## Drosophila melanogaster ste24a CAAX prenyl protease

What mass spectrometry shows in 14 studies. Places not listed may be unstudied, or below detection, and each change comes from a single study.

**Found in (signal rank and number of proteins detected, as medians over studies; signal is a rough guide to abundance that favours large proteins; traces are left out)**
• S2R+ cells	rank 580 of 4200 (1 study)
• whole body	rank 890 of 4900 (2 studies, 520 to 1300)
• flight muscle	rank 850 of 2200 (1 study)
• midgut	rank 800 of 1900 (2 studies, 600 to 990)
• prepupa	rank 1600 of 6900 (1 study)
• testis	rank 1600 of 5700 (1 study)
• head	rank 1900 of 5300 (3 studies, 1200 to 2200)
• larva	rank 2700 of 5100 (2 studies, 2400 to 3000)

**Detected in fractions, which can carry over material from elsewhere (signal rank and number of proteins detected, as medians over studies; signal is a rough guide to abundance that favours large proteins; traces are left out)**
• S2 cells, lipid droplets	rank 280 of 4100 (1 study)
• L2-4 cells, membranes	rank 420 of 3900 (1 study)
• L2-4 cells, final pellet	rank 420 of 3300 (1 study)
• L2-4 cells, soluble nuclear extract	rank 620 of 3800 (1 study)
• Kc167 cells, nucleus	rank 640 of 3600 (1 study)
• L2-4 cells, chromatin	rank 700 of 3400 (1 study)